## A0A287HT04 Pyruvate kinase, Hordeum vulgare

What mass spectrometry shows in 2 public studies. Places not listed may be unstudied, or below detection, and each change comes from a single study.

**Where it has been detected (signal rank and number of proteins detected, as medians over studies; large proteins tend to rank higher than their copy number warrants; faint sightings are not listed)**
  root [rank 410 of 1900 (1 study)]
  shoot [rank 530 of 1800 (1 study)]
  root tip [rank 980 of 3900 (1 study)]

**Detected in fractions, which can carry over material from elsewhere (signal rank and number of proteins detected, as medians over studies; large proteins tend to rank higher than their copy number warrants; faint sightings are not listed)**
  root tip, chromosome-depleted fraction [rank 510 of 4200 (1 study)]
  root tip, chromosomes [rank 610 of 3400 (1 study)]